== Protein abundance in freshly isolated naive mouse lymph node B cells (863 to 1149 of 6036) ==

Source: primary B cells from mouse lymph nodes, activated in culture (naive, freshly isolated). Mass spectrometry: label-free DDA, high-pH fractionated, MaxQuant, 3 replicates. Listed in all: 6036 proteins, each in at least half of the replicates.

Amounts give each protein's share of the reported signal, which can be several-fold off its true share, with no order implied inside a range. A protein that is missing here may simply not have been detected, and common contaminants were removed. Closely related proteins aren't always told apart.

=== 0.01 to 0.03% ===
  Aars1 [Q8BGQ7]
  Abce1 [P61222]
  Ablim1 [Q8K4G5]
  Acaa1a [Q921H8]
  Acad9 [Q8JZN5]
  Acads [Q07417]
  Acadvl [P50544]
  Aco1 [P28271]
  Acot9/Acot10 [Q9R0X4]
  Acss1 [Q99NB1]
  Actr1a [P61164]
  Acyp1 [P56376]
  Adk [P55264]
  Adprh [P54923]
  Ahnak [E9Q616]
  Ahsa1 [Q8BK64]
  Akap8 [Q9DBR0]
  Ankfy1 [Q810B6]
  Anp32e [P97822]
  Ap2b1 [Q9DBG3]
  Ap2m1 [P84091]
  Apbb1ip [Q8R5A3]
  Apeh [Q8R146]
  Apobec3 [Q99J72]
  Aqr [Q8CFQ3]
  Arhgap30 [Q640N3]
  Arl8a [Q8VEH3]
  Atp5me [Q06185]
  Atp5mf [P56135]
  Atp5mg [Q9CPQ8]
  Atp5mk [Q78IK2]
  Atp6v1b2 [P62814]
  Baz2b [A2AUY4]
  Blmh [Q8R016]
  Blvra [Q9CY64]
  Bpnt1 [Q9Z0S1]
  Bud31 [Q6PGH1]
  C1qbp [O35658]
  Cacybp [Q9CXW3]
  Card11 [Q8CIS0]
  Casp1 [P29452]
  Cbx5 [Q61686]
  Cd38 [P56528]
  Cdkn2aip [Q8BI72]
  Chchd3 [Q9CRB9]
  Cherp [Q8CGZ0]
  Cisd2 [Q9CQB5]
  Ckap4 [Q8BMK4]
  Cmpk2 [Q3U5Q7]
  Cops4 [O88544]
  Coro1c [Q9WUM4]
  Cox5a [P12787]
  Creb1 [Q01147]
  Crkl [P47941]
  Cstb [Q62426]
  Cstf2 [Q8BIQ5]
  Ctbp1 [O88712]
  Ctcf [Q61164]
  Ctnnbl1 [Q9CWL8]
  Ctps2 [P70303]
  Ctsh [P49935]
  Cutc [Q9D8X1]
  Ddx19a [Q61655]
  Ddx39a [Q8VDW0]
  Ddx42 [Q810A7]
  Ddx47 [Q9CWX9]
  Diaph1 [O08808]
  Dnaja1 [P63037]
  Dnaja2 [Q9QYJ0]
  Dnajc7 [Q9QYI3]
  Dnm1l [Q8K1M6]
  Dnmt1 [P13864]
  Dynll1 [P63168]
  Edc4 [Q3UJB9]
  Eea1 [Q8BL66]
  Eef1b [O70251]
  Eefsec [Q9JHW4]
  Ehd4 [Q9EQP2]
  Eif1ax [Q8BMJ3]
  Eif3d [O70194]
  Eif3g [Q9Z1D1]
  Eif4b [Q8BGD9]
  Eif5 [P59325]
  Eif5b [Q05D44]
  Epb41l2 [O70318]
  Exosc10 [P56960]
  FAM120A [Q6A0A9]
  Farsa [Q8C0C7]
  Fbll1 [Q80WS3]
  Fcer2 [P20693]
  Fkbp1a [P26883]
  Flii [Q9JJ28]
  Fnbp1 [Q80TY0]
  Gabpa [Q00422]
  Gar1 [Q9CY66]
  Gars1 [Q9CZD3]
  Gdi1 [P50396]
  Gga2 [Q6P5E6]
  Gimap1 [P70224]
  Glg1 [Q61543]
  Gls [D3Z7P3]
  Gmip [Q6PGG2]
  Gmppb [Q8BTZ7]
  Gnb2 [P62880]
  Gripap1 [Q8VD04]
  Gspt1 [Q8R050]
  Gtpbp4 [Q99ME9]
  H1-0 [P10922]
  H2-DMa [P28078]
  Haao [Q78JT3]
  Hba [P01942]
  Helz2 [E9QAM5]
  Hmgb3 [O54879]
  Hmgn1 [P18608]
  Hmgn5 [Q9JL35]
  Hmox2 [O70252]
  Hnrnpdl [Q9Z130]
  Hnrnph2 [P70333]
  Hsd17b10 [O08756]
  Iars2 [Q8BIJ6]
  Idh3b [Q91VA7]
  Idh3g [P70404]
  Ifi203 [O35368]
  Igkc [P01837]
  Ikbkb [O88351]
  Impdh2 [P24547]
  Ipo5 [Q8BKC5]
  Itgal [P24063]
  Itgb2 [P11835]
  Itsn2 [Q9Z0R6]
  Jup [Q02257]
  Kdm2a [P59997]
  Khdrbs1 [Q60749]
  Lactb [Q9EP89]
  Lars1 [Q8BMJ2]
  Lgals1 [P16045]
  Lman2 [Q9DBH5]
  Lonp1 [Q8CGK3]
  Lrba [Q9ESE1]
  Lrrc47 [Q505F5]
  Lrrc59 [Q922Q8]
  Lsm4 [Q9QXA5]
  Lsm6 [P62313]
  Map4k1 [P70218]
  Mapre1 [Q61166]
  Mob1a [Q921Y0]
  Mogs [Q80UM7]
  Morc3 [F7BJB9]
  Mri1 [Q9CQT1]
  Mtarc2 [Q922Q1]
  Myg1 [Q9JK81]
  Naa15 [Q80UM3]
  Nampt [Q99KQ4]
  Nap1l4 [Q78ZA7]
  Nars1 [Q8BP47]
  Nasp [Q99MD9]
  Ncf2 [O70145]
  Ndufa8 [Q9DCJ5]
  Ndufs3 [Q9DCT2]
  Nek7 [Q9ES74]
  Npepl1 [Q6NSR8]
  Nsun2 [Q1HFZ0]
  Nup205 [A0A0J9YUD5]
  Nup98 [Q6PFD9]
  Nxf1 [Q99JX7]
  Ogt [Q8CGY8]
  P06330 (Ig heavy chain V region AC38 205.12)
  Pabpn1 [Q8CCS6]
  Paics [Q9DCL9]
  Pax5 [Q02650]
  Pcna [P17918]
  Pcnp [Q6P8I4]
  Pgap1 [Q3UUQ7]
  Pik3r4 [Q8VD65]
  Pnn [O35691]
  Polr3e [Q9CZT4]
  Ppid [Q9CR16]
  Ppp1cb [P62141]
  Ppp1r18 [Q8BQ30]
  Ppp1r7 [Q3UM45]
  Pqbp1 [Q91VJ5]
  Prkacb [P68181]
  Prkcsh [O08795]
  Prpf3 [Q922U1]
  Prpf4 [Q9DAW6]
  Prrc2c [Q3TLH4]
  Psmb3 [Q9R1P1]
  Psmb9 [P28076]
  Psmc4 [P54775]
  Psmc6 [P62334]
  Psmd14 [O35593]
  Psmd4 [O35226]
  Purb [O35295]
  Q9D937 (Uncharacterized protein C11orf98 homolog)
  Qars1 [Q8BML9]
  Qdpr [Q8BVI4]
  Rab18 [P35293]
  Rab1b [Q9D1G1]
  Rab4b [Q91ZR1]
  Rab8a [P55258]
  Rabep2 [Q91WG2]
  Rad21 [Q61550]
  Rad23b [P54728]
  Ranbp3 [Q9CT10]
  Rangap1 [P46061]
  Rap1gds1 [E9Q912]
  Rasal3 [Q8C2K5]
  Rbm17 [Q8JZX4]
  Ripor2 [Q80U16]
  Rnmt [Q9D0L8]
  Rock1 [P70335]
  Rpia [P47968]
  Rpl18 [P35980]
  Rpl31 [P62900]
  Rpl35 [Q6ZWV7]
  Rpl9 [P51410]
  Rps15 [P62843]
  Rps15a [P62245]
  Rps24 [P62849]
  Rps26 [P62855]
  Rps6ka5 [Q8C050]
  Rrbp1 [Q99PL5]
  RtcA [Q9D7H3]
  Rufy1 [Q8BIJ7]
  Sacm1l [Q9EP69]
  Sash3 [Q8K352]
  Sbds [P70122]
  Sec22b [O08547]
  Sec23b [Q9D662]
  Sec24c [G3X972]
  Senp7 [Q8BUH8]
  Sephs1 [Q8BH69]
  Septin11 [Q8C1B7]
  Septin6 [Q9R1T4]
  Sgpl1 [Q8R0X7]
  Slc25a4 [P48962]
  Sltm [Q8CH25]
  Smap2 [Q7TN29]
  Smarcd2 [Q99JR8]
  Smarce1 [O54941]
  Snrpd1 [P62315]
  Snx1 [Q9WV80]
  Snx3 [O70492]
  Snx9 [Q91VH2]
  Sod2 [P09671]
  Srrm1 [Q52KI8]
  Srsf4 [Q8VE97]
  Srsf5 [O35326]
  Ssr4 [Q62186]
  Stag2 [O35638]
  Stat5a [P42230]
  Sting1 [Q3TBT3]
  Strap [Q9Z1Z2]
  Stt3a [P46978]
  Stx7 [O70439]
  Tars1 [Q9D0R2]
  Tmx3 [Q8BXZ1]
  Tnpo1 [Q8BFY9]
  Tomm70 [Q9CZW5]
  Tpd52 [Q62393]
  Tpp2 [Q64514]
  Trap1 [Q9CQN1]
  Trip12 [G5E870]
  Trrap [Q80YV3]
  Tsnax [Q9QZE7]
  Tuba4a [P68368]
  Txndc5 [Q91W90]
  Txnl1 [Q8CDN6]
  U2af1 [Q9D883]
  U2surp [Q6NV83]
  Ubr4 [A2AN08]
  Uqcrb [Q9D855]
  Uqcrq [Q9CQ69]
  Uso1 [Q9Z1Z0]
  Usp24 [B1AY13]
  Usp39 [Q3TIX9]
  Usp9x [P70398]
  Vps29 [Q9QZ88]
  Vps4b [P46467]
  Vrk3 [Q8K3G5]
  Wbp11 [Q923D5]
  Wdr5 [P61965]
  Wipf1 [Q8K1I7]
  Yars1 [Q91WQ3]
  Zc3hav1 [Q3UPF5]
  Znf512 [Q69Z99]
  Znf706 [Q9D115]